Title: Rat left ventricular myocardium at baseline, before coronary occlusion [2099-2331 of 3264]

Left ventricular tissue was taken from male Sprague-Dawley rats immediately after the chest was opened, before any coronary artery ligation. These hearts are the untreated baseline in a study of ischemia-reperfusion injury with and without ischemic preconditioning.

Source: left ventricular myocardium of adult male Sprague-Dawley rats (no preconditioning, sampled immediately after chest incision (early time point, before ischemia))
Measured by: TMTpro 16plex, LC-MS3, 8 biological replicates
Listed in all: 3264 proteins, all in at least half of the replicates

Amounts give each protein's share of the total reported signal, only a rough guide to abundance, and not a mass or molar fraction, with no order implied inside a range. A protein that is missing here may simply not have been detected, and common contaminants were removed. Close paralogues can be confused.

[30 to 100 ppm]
Aak1; Actl6a; Adi1; Akr1a1; Akr1e2; Alox15; Ankmy2; Anks1a; Ap3b1; Arhgap18; Arhgdib; Arl6ip1; Arpc5l; Asb2; Atp1a3; Atp2b1; Atp6v1e1; Azgp1; Bche; Bpnt1; Brox; Bzw1; C4bpa; Cacna2d1.
Card19; Cars; Cbr1; Ccar1; Ccs; Cdc5l; Cdk5rap3; Chp1; Ciao1; Clta; Cnpy2; Coa6; Coa7; Col4a2; Commd6; Cox19; Cpn1; Csnk2b; Cstf3; Ctsc; Cyp27a1; D2hgdh; Dad1; Dcakd.
Dmac2l; Dnajb11; Dnajb5; Dnajc28; Dnajc8; Dpm1; Dynlrb1; Edf1; Eif2ak2; Eif3m; Eif5; Eif5b; Elac2; Emc2; Enpp4; Eps15; Eps15l1; Erap1; Erlec1; Ero1a; Fbl; Fbln1; Fermt3; Filip1.
Fmc1; Fry; Fth1; Galns; Gba; Gclc; Glrx2; Golga3; Golgb1; Gripap1; H1fx; Hdac1l; Hm13; Homer3; Hook3; Hsdl1; Hspa4l; Iah1; Ighg; Igtp; Inpp1; Isca1; Itga9; Itpa.
Kif1bp; Klc4; LOC100174910; LOC100911305; LOC100911485; LOC103690005; LOC103692210; LOC500183; Lyrm9; Macrod1; Map1s; Map2k1; Mapk9; Mapre3; Mia2; Mlf1; Mlip; Mpp7; Mrpl17; Mrps7; Mtfr1l; Mtmr9; Mycbp; Myl1.
Myo6; Naa30; Nck1; Ndufb1; Nfu1; Nherf1; Niban1; Nln; Nol5a; Nub1; Nucb2; Nudcd2; Orm1; Osbpl8; P20762 (Ig gamma-2C chain C region); Pacs1; Paip1; Pald1; Pam; Pcm1; Pcyt1a; Pdlim7; Pdp2; Pea15.
Pecam1; Phykpl; Plod1; Pon2; Ppat; Ppip5k2; Ppp1r14c; Ppp1r3d; Prdx4; Prkab2; Prph; Pter; Ptma; Ptpmt1; Ptpn12; Ptprm; Pygb; Q6TXE7 (Growth hormone-regulated TBC protein 1); Rab4a; Rab8b; Rab9a; Rangap1; Rbm14; Rbm8a.
Rbp4; Rbpms; Rcc2; Rcn3; RGD1311703; RGD1311739; RGD1562502; Rgs6; Rhot1; Rmdn3; Rnmt; Rpl36a; Rps11; Rps15; Rps21; Rps24; Rps5; Rps7; Rras; Samhd1; Sar1b; Sdhaf2; Sh3gl1; Sh3glb2.
Shank3; Slc25a15; Slc25a21; Slc25a31; Slc25a34; Slc28a2; Snap23; Snx27; Sparc; Sphkap; Sri; Srp9; Srsf5; Stam2; Stau1; Sun2; Supt5h; Tbcd; Tmed7; Tmem109; Tmem33; Tmem38a; Tmod3; Trim55.
Trmu; Tsc22d1; Tsc22d3; Ttr; Twf1; Uaca; Ube2b; Ube2r2; Ube3a; Usp10; Usp19; Vps26b; Washc2c; Wdr61; Wipi1; Xpo7; Zfp207.